# TG 20:2_38:7

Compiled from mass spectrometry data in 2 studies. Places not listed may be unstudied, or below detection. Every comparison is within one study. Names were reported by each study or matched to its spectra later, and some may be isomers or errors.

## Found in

liver (Mus musculus)	1 study
liver tumor (Mus musculus)	1 study

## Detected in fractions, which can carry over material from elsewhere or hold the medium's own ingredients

SH-SY5Y cells, endolysosomes (Homo sapiens)	1 study

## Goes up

high fat diet vs control diet, both PBS injected [liver of adult male C57BL/6N mice]: 7.7× (n=4)